RNS3 – Ribonuclease 3 in Arabidopsis thaliana

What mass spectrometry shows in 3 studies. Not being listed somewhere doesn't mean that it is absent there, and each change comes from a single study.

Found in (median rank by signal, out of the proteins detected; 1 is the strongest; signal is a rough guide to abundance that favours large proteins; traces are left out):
seedling; no. 3800 of 6100 (1 study)
seed; no. 4600 of 7800 (1 study)

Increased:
nitrogen starvation vs control with nitrogen, in atg7 knockout — Arabidopsis thaliana plants — 6.1x (n=4)
nitrogen starvation vs control with nitrogen, in atg8 nine-gene mutant — Arabidopsis thaliana plants — 6.1x (n=4)

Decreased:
nitrogen starvation vs control with nitrogen, in atg5 knockout — Arabidopsis thaliana plants — 1.5x (n=4)